**Toxoplasma gondii TGGT1_289970, Uncharacterized protein**

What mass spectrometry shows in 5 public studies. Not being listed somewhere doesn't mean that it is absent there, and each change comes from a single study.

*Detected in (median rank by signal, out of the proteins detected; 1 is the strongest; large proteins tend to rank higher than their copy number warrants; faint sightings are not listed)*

• cultured cells [no. 450 of 2600 (1 study)]
• tachyzoites [no. 610 of 4400 (3 studies, 600 to 790)]

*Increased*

• Toxoplasma gondii infection vs uninfected [cultured human cells]: quantified only in infected (n=6)